Uroporphyrinogen decarboxylase 2, chloroplastic (HEME2), Arabidopsis thaliana

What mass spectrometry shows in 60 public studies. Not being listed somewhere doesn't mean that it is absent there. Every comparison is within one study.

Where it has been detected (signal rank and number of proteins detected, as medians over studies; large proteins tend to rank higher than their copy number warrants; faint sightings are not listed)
  leaf epidermis  no. 290 of 3700 (1 study)
  rosette  no. 290 of 3100 (4 studies, 190 to 390)
  shoot  no. 360 of 4100 (6 studies, 210 to 650)
  leaf epidermis (Arabidopsis thaliana with Fusarium graminearum)  no. 350 of 3600 (1 study)
  whole plant  no. 430 of 4600 (5 studies, 410 to 700)
  seedling  no. 410 of 3900 (20 studies, middle half 300 to 630)
  seedling (Arabidopsis thaliana with Actinacidiphila cocklensis)  no. 460 of 2400 (1 study)
  leaf  no. 430 of 2100 (17 studies, middle half 290 to 580)
  seedling (Arabidopsis thaliana with Actinacidiphila bryophytorum)  no. 460 of 2400 (1 study)
  root  no. 2900 of 5700 (4 studies, 1900 to 3300)
  seed  no. 3800 of 7800 (1 study)

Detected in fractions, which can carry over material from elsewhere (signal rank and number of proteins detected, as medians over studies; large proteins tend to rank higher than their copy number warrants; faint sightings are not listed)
  hypocotyl, cytosol  no. 17 of 1700 (1 study)
  cotyledon, soluble fraction  no. 210 of 1800 (1 study)
  leaf, apoplastic fluid  no. 210 of 1300 (1 study)
  leaf, chloroplasts  no. 220 of 1400 (1 study)
  leaf apoplast, apoplastic fluid  no. 290 of 1800 (1 study)
  leaf apoplast, apoplastic fluid (Arabidopsis thaliana with Albugo candida)  no. 420 of 2000 (1 study)
  leaf apoplast, apoplastic fluid (Arabidopsis thaliana with Albugo laibachii)  no. 460 of 2000 (1 study)

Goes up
  seeds of Arabidopsis thaliana Col-0 | 48 h vs 26 h after imbibition | 14x (n=3)
  seeds of Arabidopsis thaliana Col-0 | 72 h vs 48 h after imbibition | 3.6x (n=3)
  seeds of Arabidopsis thaliana accession Col-0 | imbibed (48 h) vs after-ripened seeds, monosomal fraction | 3.4x (n=3)
  whole seedlings of Arabidopsis thaliana Col-0 grown 3 days in the dark | 24 h white light vs 0 h (etiolated) | 3.9x (n=3)
  whole seedlings of Arabidopsis thaliana Col-0 grown 3 days in the dark | 48 h white light vs 0 h (etiolated) | 6x (n=3)
  whole seedlings of Arabidopsis thaliana Col-0 grown 3 days in the dark | 72 h white light vs 0 h (etiolated) | 7x (n=3)
  whole seedlings of Arabidopsis thaliana Col-0 grown 3 days in the dark | 96 h white light vs 0 h (etiolated) | 6.5x (n=3)
  Arabidopsis thaliana cell suspension cultures | light-grown vs dark-grown | 2.1x (n=4)

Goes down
  rosette leaves of Arabidopsis thaliana Col-0 plants | combined high light and chilling stress (72 h) vs control conditions, in Col-0 | 1.8x (n=3)
  rosette leaves of hydroponically grown Arabidopsis thaliana Col-0 plants | iron deficiency vs control | 1.7x (n=4)
  rosette leaves of hydroponically grown Arabidopsis thaliana Col-0 plants | simultaneous copper and iron deficiency vs control | 1.8x (n=4)
  seedlings of Arabidopsis thaliana Col-0 | 150 mM NaCl for 2 days vs untreated, in Col-0 | 3.2x (n=3)
  6-day-old Arabidopsis thaliana Col-0 seedlings | lincomycin vs untreated, in Col-0 | 5.4x (n=3)
  6-day-old Arabidopsis thaliana gun1-102 mutant seedlings | lincomycin vs untreated, in gun1-102 mutant | 5.1x (n=3)
  whole Arabidopsis thaliana plants | var1-1 mutant vs wild type, under cold stress at 12 °C | 1.7x (n=3)
  Arabidopsis thaliana Col-0 plants | nitrogen starvation vs control with nitrogen | 2.6x (n=4)
  Arabidopsis thaliana plants | carbon starvation vs control with carbon, in atg5 knockout | 2.1x (n=4)
  Arabidopsis thaliana plants | nitrogen starvation vs control with nitrogen, in atg5 knockout | 6.9x (n=4)
  Arabidopsis thaliana plants | carbon starvation vs control with carbon, in atg7 knockout | 1.7x (n=4); this study has 3 more such comparisons

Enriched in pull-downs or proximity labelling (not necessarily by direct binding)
  anti-GFP pull-downs from Arabidopsis thaliana seedlings | GFP-FREE1 pull-down vs GFP alone | quantified only in GFP-FREE1 (n=3)